== Proteins co-purifying with GFP-tagged ERCC1 R156W versus GFP alone in UV-irradiated human ERCC1-knockout cells ==

ERCC1-XPF is the endonuclease that incises damaged DNA during nucleotide excision repair, which removes UV-induced lesions. The R156W missense change in ERCC1 lies just below the XPA-binding pocket and weakens recruitment of the enzyme to the repair complex. ERCC1-deficient human cells expressing GFP-tagged ERCC1 R156W or GFP alone were irradiated with 20 J/m2 UV and harvested 1 h later, and anti-GFP captures were analysed by label-free mass spectrometry.

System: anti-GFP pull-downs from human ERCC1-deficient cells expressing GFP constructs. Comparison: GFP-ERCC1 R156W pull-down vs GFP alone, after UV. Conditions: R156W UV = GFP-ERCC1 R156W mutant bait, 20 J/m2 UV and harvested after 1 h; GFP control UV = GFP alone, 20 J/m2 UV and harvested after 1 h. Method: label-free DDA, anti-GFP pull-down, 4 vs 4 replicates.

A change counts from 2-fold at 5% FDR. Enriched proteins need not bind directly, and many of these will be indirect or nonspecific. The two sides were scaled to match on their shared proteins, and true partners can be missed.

Of 499 proteins compared, 117 were enriched.

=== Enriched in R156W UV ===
ERCC1 (DNA excision repair protein ERCC-1)	10000x, 4/4 agree
HSPA4 (Heat shock 70 kDa protein 4)	2500x, 4/4 agree
SLX4 (Structure-specific endonuclease subunit SLX4)	410x, 4/4 agree
ERCC4 (DNA repair endonuclease XPF)	330x, 4/4 agree
BAG2 (BAG family molecular chaperone regulator 2)	110x, 4/4 agree
AIFM1 (Apoptosis-inducing factor 1, mitochondrial)	64x, 4/4 agree
SLC25A13 (Electrogenic aspartate/glutamate antiporter SLC25A13, mitochondrial)	40x, 4/4 agree
SLC25A1 (Tricarboxylate transport protein, mitochondrial)	30x, 4/4 agree
HSPA1B/HSPA1A (Heat shock 70 kDa protein 1B)	23x, 4/4 agree
HSPA8 (Heat shock cognate 71 kDa protein)	21x, 4/4 agree
SFXN3 (Sideroflexin-3)	17x, 4/4 agree
TIMM50 (Mitochondrial import inner membrane translocase subunit TIM50)	17x, 4/4 agree
FAR1 (Fatty acyl-CoA reductase 1)	14x, 4/4 agree
DNAJA2 (DnaJ homolog subfamily A member 2)	13x, 4/4 agree
IMMT (MICOS complex subunit MIC60)	11x, 4/4 agree
GLUD1/GLUD2 (Glutamate dehydrogenase 1, mitochondrial)	11x, 4/4 agree
DNAJA1 (DnaJ homolog subfamily A member 1)	11x, 4/4 agree
TIMM21 (Mitochondrial import inner membrane translocase subunit Tim21)	11x, 4/4 agree
RCN2 (Reticulocalbin-2)	9.9x, 4/4 agree
MYO1C (Unconventional myosin-Ic)	9.3x, 4/4 agree
SLC25A6 (ADP/ATP translocase 3)	9.2x, 4/4 agree
FBL (rRNA 2'-O-methyltransferase fibrillarin)	9.2x, 4/4 agree
SSR4 (Translocon-associated protein subunit delta)	8.2x, 4/4 agree
ATAD3A/ATAD3B (ATPase family AAA domain-containing protein 3A)	8x, 4/4 agree
TUBB2A (Tubulin beta-2A chain)	7.9x, 4/4 agree
CAD (Multifunctional protein CAD)	7.9x, 4/4 agree
POLR2B (DNA-directed RNA polymerase II subunit RPB2)	7.5x, 4/4 agree
MSH6 (DNA mismatch repair protein Msh6)	7.4x, 4/4 agree
VDAC2 (Non-selective voltage-gated ion channel VDAC2)	7.1x, 4/4 agree
B4DLN1 (Mitochondrial dicarboxylate carrier)	7.1x, 4/4 agree
SLC25A22/SLC25A18 (Mitochondrial glutamate carrier 1)	7x, 4/4 agree
PCNA (Proliferating cell nuclear antigen)	6.9x, 4/4 agree
SLC1A5 (Neutral amino acid transporter B(0))	6.8x, 4/4 agree
PFKL (ATP-dependent 6-phosphofructokinase, liver type)	6.8x, 4/4 agree
BSG (Basigin)	6.8x, 4/4 agree
TUBB4A (Tubulin beta-4A chain)	6.5x, 3/3 agree
DNAJB11 (DnaJ homolog subfamily B member 11)	6.4x, 4/4 agree
SLC16A1 (Monocarboxylate transporter 1)	6.2x, 4/4 agree
SLC2A1 (Solute carrier family 2, facilitated glucose transporter member 1)	6x, 4/4 agree
MT-CO2 (Cytochrome c oxidase subunit 2)	6x, 4/4 agree
AFG3L2 (Mitochondrial inner membrane m-AAA protease component AFG3L2)	5.7x, 4/4 agree
SLC25A5 (ADP/ATP translocase 2)	5.6x, 4/4 agree
TECR (Very-long-chain enoyl-CoA reductase)	5.4x, 4/4 agree
LGALS3BP (Galectin-3-binding protein)	5.3x, 2/2 agree
SPTLC1 (Serine palmitoyltransferase 1)	5.2x, 4/4 agree
SLC25A3 (Solute carrier family 25 member 3)	5.1x, 4/4 agree
HSPH1 (Heat shock protein 105 kDa)	5x, 4/4 agree
TUBB4B (Tubulin beta-4B chain)	4.9x, 4/4 agree
TUBB (Tubulin beta chain)	4.7x, 4/4 agree
MYO1B (Unconventional myosin-Ib)	4.6x, 4/4 agree
NUP93 (Nuclear pore complex protein Nup93)	4.5x, 4/4 agree
DNAJA3 (DnaJ homolog subfamily A member 3, mitochondrial)	4.5x, 4/4 agree
DNAJB2 (DnaJ homolog subfamily B member 2)	4.3x, 4/4 agree
CHP1 (Calcineurin B homologous protein 1)	4.1x, 3/3 agree
ALDH1B1 (Aldehyde dehydrogenase X, mitochondrial)	4x, 4/4 agree
TUBA3D/TUBA3C/TUBA3E (Tubulin alpha-3D chain)	4x, 4/4 agree
PGAM5 (Serine/threonine-protein phosphatase PGAM5, mitochondrial)	4x, 4/4 agree
TUBB6 (Tubulin beta-6 chain)	3.9x, 4/4 agree
TUBB3 (Tubulin beta-3 chain)	3.8x, 4/4 agree
APMAP (Adipocyte plasma membrane-associated protein)	3.8x, 4/4 agree
TMEM33 (Transmembrane protein 33)	3.7x, 4/4 agree
TUBA1B/TUBA4A (Tubulin alpha-1B chain)	3.7x, 4/4 agree
ATP2A2/ATP2A1 (Sarcoplasmic/endoplasmic reticulum calcium ATPase 2)	3.6x, 4/4 agree
HSPBP1 (Hsp70-binding protein 1)	3.5x, 4/4 agree
VDAC1 (Non-selective voltage-gated ion channel VDAC1)	3.4x, 4/4 agree
RUVBL1 (RuvB-like 1)	3.4x, 4/4 agree
NDUFA9 (NADH dehydrogenase [ubiquinone] 1 alpha subcomplex subunit 9, mitochondrial)	3.3x, 4/4 agree
AGK (Acylglycerol kinase, mitochondrial)	3.1x, 4/4 agree
OCIAD2 (OCIA domain-containing protein 2)	3x, 4/4 agree
RUVBL2 (RuvB-like 2)	2.9x, 4/4 agree
SEC61A1/SEC61A2 (Protein transport protein Sec61 subunit alpha isoform 1)	2.9x, 4/4 agree
APOL2 (Apolipoprotein L2)	2.9x, 2/2 agree
SLC3A2 (Amino acid transporter heavy chain SLC3A2)	2.9x, 4/4 agree
ATP1A1 (Sodium/potassium-transporting ATPase subunit alpha-1)	2.9x, 4/4 agree
PRKDC (DNA-dependent protein kinase catalytic subunit)	2.8x, 4/4 agree
MCM7 (DNA replication licensing factor MCM7)	2.7x, 4/4 agree
PRDX6 (Peroxiredoxin-6)	2.7x, 4/4 agree
UMPS (Uridine 5'-monophosphate synthase)	2.7x, 4/4 agree
GCN1 (Stalled ribosome sensor GCN1)	2.6x, 4/4 agree
SSR3 (Translocon-associated protein subunit gamma)	2.6x, 3/3 agree
PFKP (ATP-dependent 6-phosphofructokinase, platelet type)	2.6x, 4/4 agree
COX4I1 (Cytochrome c oxidase subunit 4 isoform 1, mitochondrial)	2.6x, 4/4 agree
ERAL1 (GTPase Era, mitochondrial)	2.5x, 4/4 agree
ATP5F1C (ATP synthase F(1) complex subunit gamma, mitochondrial)	2.5x, 4/4 agree
MMS19 (MMS19 nucleotide excision repair protein homolog)	2.4x, 4/4 agree
ILVBL (2-hydroxyacyl-CoA lyase 2)	2.4x, 4/4 agree
HSP90AA1 (Heat shock protein HSP 90-alpha)	2.4x, 4/4 agree
UQCRB (Cytochrome b-c1 complex subunit 7)	2.4x, 4/4 agree
MOGS (Mannosyl-oligosaccharide glucosidase)	2.3x, 4/4 agree
COX5A (Cytochrome c oxidase subunit 5A, mitochondrial)	2.3x, 4/4 agree
HACD3 (Very-long-chain (3R)-3-hydroxyacyl-CoA dehydratase 3)	2.3x, 4/4 agree
TRIP13 (Pachytene checkpoint protein 2 homolog)	2.2x, 4/4 agree
UQCR10 (Cytochrome b-c1 complex subunit 9)	2.2x, 4/4 agree
XPO1 (Exportin-1)	2.2x, 4/4 agree
HSPA5 (Endoplasmic reticulum chaperone BiP)	2.1x, 4/4 agree
ITGB1 (Integrin beta-1)	2.1x, 4/4 agree
FADS2 (Acyl-CoA 6-desaturase)	2.1x, 4/4 agree
UBC (Polyubiquitin-C)	2x, 4/4 agree
ATP1B3 (Sodium/potassium-transporting ATPase subunit beta-3)	2x, 4/4 agree
SLC7A5 (Large neutral amino acids transporter small subunit 1)	2x, 4/4 agree
UQCRC2 (Cytochrome b-c1 complex subunit 2, mitochondrial)	2x, 4/4 agree
STT3A (Dolichyl-diphosphooligosaccharide--protein glycosyltransferase subunit STT3A)	2x, 4/4 agree
RPS15A (Small ribosomal subunit protein uS8)	2x, 4/4 agree

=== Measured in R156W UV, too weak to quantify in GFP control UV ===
SLX4IP (Protein SLX4IP)	4/4 replicates
MAIP1 (m-AAA protease-interacting protein 1, mitochondrial)	4/4 replicates
TIMM23/TIMM23B (Mitochondrial import inner membrane translocase subunit Tim23)	4/4 replicates
ERLIN1 (Erlin-1)	4/4 replicates
VDAC3 (Non-selective voltage-gated ion channel VDAC3)	4/4 replicates
HIGD1A/HIGD1C (HIG1 domain family member 1A, mitochondrial)	4/4 replicates
NDUFS2 (NADH dehydrogenase [ubiquinone] iron-sulfur protein 2, mitochondrial)	4/4 replicates
TOMM40 (Mitochondrial import receptor subunit TOM40 homolog)	4/4 replicates
COQ8B (Atypical kinase COQ8B, mitochondrial)	4/4 replicates
AAR2 (Protein AAR2 homolog)	4/4 replicates
LTN1 (E3 ubiquitin-protein ligase listerin)	4/4 replicates
SCO2 (Protein SCO2 homolog, mitochondrial)	4/4 replicates
DYNC1LI1 (Cytoplasmic dynein 1 light intermediate chain 1)	4/4 replicates
HACD2 (Very-long-chain (3R)-3-hydroxyacyl-CoA dehydratase 2)	4/4 replicates

XPF and SLX4 still co-purify with the mutant bait, showing that the variant can assemble with its nuclease partner and scaffold. HSPA4, BAG2, HSP70 proteins and DNAJ co-chaperones are strongly enriched, consistent with a destabilized protein. A broad set of mitochondrial membrane proteins (VDACs, SLC25 carriers, TOMM40, TIMM23, MIC60) also appears; this is more likely nonspecific association of the misfolded fusion than a defined interaction.